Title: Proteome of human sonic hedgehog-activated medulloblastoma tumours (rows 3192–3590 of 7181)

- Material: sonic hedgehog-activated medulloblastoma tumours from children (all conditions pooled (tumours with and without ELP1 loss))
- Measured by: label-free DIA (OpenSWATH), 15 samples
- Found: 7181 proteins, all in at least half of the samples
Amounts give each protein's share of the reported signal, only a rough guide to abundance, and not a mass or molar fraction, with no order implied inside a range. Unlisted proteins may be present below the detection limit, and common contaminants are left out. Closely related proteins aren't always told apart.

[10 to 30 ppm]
AAMDC; AAMP; AAR2; AATF; ABCA8; ABCF3; ABHD12; ACOX1; ACP2; ACTG1; ACYP2; ADPGK; AEBP1; AKAP17A; AKAP8; ALG9; ALKBH4; AMDHD2.
ANAPC7; ANKRD17; AP1S1; ARB2A; ARHGAP21; ARID4B; ARIH2; ARMC8; ARMCX3; ASAP1; ASCC3; ASPN; ATE1; ATOH1; ATP2C1; ATP5MJ; ATP6AP1; ATP6V1D.
ATPAF2; AUP1; B3GAT3; BAZ1A; BCAR1; BCAT2; BEND3; BRAT1; BRD2; BRD7; BYSL; C1QC; C6; CADM3; CAV1; CAVIN2; CBL; CBX2.
CDK2AP1; CDKN1B; CETN2; CFAP20; CFAP298; CFI; CHCHD6; CHLSN; CHMP7; CIAO2B; CLIC2; CLPTM1L; CLPX; CLUH; CNNM3; CNOT7; COG1; COG3.
COG4; COG5; COL5A1; COPS7A; CPD; CPNE2; CPPED1; CPVL; CRBN; CRTAC1; CRTAP; CSNK1D; CSRP2; CTSL; CTSZ; CTTNBP2; CTTNBP2NL; CXXC1.
CYBB; CYP20A1; DCAKD; DDX20; DDX49; DENND4C; DHFR; DHX29; DNTTIP2; DOCK1; DOCK4; DTX3; DUS3L; EHBP1; EHD4; EHMT1; EIF1AX; EIF2B2.
EIF4E2; EIF4G3; ELP3; EMC4; EMG1; ENDOD1; ENPP6; ETFDH; EVL; EXOSC3; F12; FAM114A1; FAM120B; FAM136A; FBLL1; FBXO22; FBXO7; FCSK.
FDFT1; FKBP15; FLYWCH2; FOXK1; FYN; GABARAPL2; GBP1; GEMIN4; GLA; GLCE; GLRX; GM2A; GMDS; GMFG; GNB4; GOLIM4; GPNMB; GRK2.
GSPT2; HERC2; HLA-A; HMCES; HMGA1; HS1BP3; HSD17B8; HYI; IGHV5-51; IGLL5; INTS9; IPO11; ISY1; ITPK1; KAT7; KAT8; KCMF1; KIF3A.
KIF4B; KIFC1; KNTC1; KYAT3; KYNU; LCLAT1; LDAH; LHPP; LIMS1; LIMS2; LMF2; LRCH1; LRPAP1; LRRC57; LRRFIP1; LTBP4; LYPLAL1; MAD2L1.
MAN2C1; MBD1; MCRIP1; MDP1; MED23; MED24; MEST; MFN1; MFSD10; MGP; MICOS13; MIEN1; MOCS3; MON2; MRPL19; MRPL28; MRPL49; MRPL53.
MRPS18B; MRPS31; MRPS34; MRPS6; MYL6B; MYLK; NAA10; NAA25; NACAD; NCAPG; NCK1; NDUFA6; NDUFB3; NECAP1; NECAP2; NF1; NFIC; NGRN.
NHEJ1; NOC2L; NOC4L; NOL11; NOP2; NPEPL1; NPM3; NR2C2; NUDT9; ORC3; OSBPL1A; OXSM; PAK3; PALD1; PALM2AKAP2; PAPOLB; PBX1; PCID2.
PDXDC1; PGP; PHC1; PHF14; PHYHIP; PI4K2A; PIGS; PIGU; PIH1D1; PIP4K2A; PITPNC1; PLEKHO2; PMM2; PNPLA6; PNPO; POLR3A; POLR3C; POU3F2.
PPBP; PPCS; PPIP5K2; PPM1E; PRKAA1; PRKAG1; PRKCI; PRPF39; PRR3; PSMB9; PSME3IP1; PSME4; PTGDS; PTPRG; PXDN; PXN; PYCARD; Q6ZSR9 (Uncharacterized protein FLJ45252).
QRICH1; RAB23; RAB8A; RANBP6; RANBP9; RAP1GAP2; RBM33; RBM42; RBM45; RBM5; REPS1; RFX1; RFX3; RIMOC1; RMDN1; RNF126; ROR1; RPL19.
RPL8; RRM2; RSL1D1; RSRC2; RUFY2; SAP130; SBSPON; SCG3; SCML2; SCOC; SCPEP1; SCYL2; SDF4; SEC61A2; SEMA6D; SENP3; SERPINA6; SERPIND1.
SH3BP4; SLC25A46; SLC30A9; SMAP2; SMARCA2; SMC6; SMN1; SMNDC1; SNAP91; SNAPIN; SNX15; SNX18; SNX27; SPART; SPAST; SPCS1; SPECC1L; SPR.
SPTLC1; SRGAP1; SRPK1; STAM2; STAMBP; STAT2; STAT5A; STAT5B; STXBP3; SUGP1; SWAP70; SYNRG; SYP; TACO1; TAF6; TAX1BP3; TBCEL; TBRG4.
TCEAL6; TCF25; TDRKH; THOC7; THTPA; THUMPD3; TIGAR; TLE5; TMEM263; TMEM35A; TMEM97; TOM1L2; TPBGL; TRAPPC2L; TRAPPC3; TRIM36; TRIP13; TRMT5.
TSC1; TSPAN14; TSR1; TTC19; TXLNA; TXNL4A; UBE2C; UBE3C; UBL5; UBP1; UBR1; UPF2; UQCC2; UQCR10; USP13; USP4; VPS35L; VPS8.
VWA8; WARS2; WDFY3; WDHD1; WDR13; WDR26; WDR43; WDR44; WFS1; WIZ; XYLB; YES1; YJU2; YTHDF2; ZC3H13; ZCCHC3; ZEB1; ZIC2.
ZNF219; ZNF687; ZZEF1.